TG 20:3_38:2

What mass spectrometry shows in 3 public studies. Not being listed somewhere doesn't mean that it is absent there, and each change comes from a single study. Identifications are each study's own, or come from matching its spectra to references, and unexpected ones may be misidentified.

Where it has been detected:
• T3M4 cells (Homo sapiens) | 1 study
• liver (Mus musculus) | 1 study
• liver tumor (Mus musculus) | 1 study

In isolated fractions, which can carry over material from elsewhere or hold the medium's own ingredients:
• SH-SY5Y cells, endolysosomes (Homo sapiens) | 1 study

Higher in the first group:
• high fat diet vs control diet, both PBS injected, in liver of adult male C57BL/6N mice: 8.8-fold (n=4)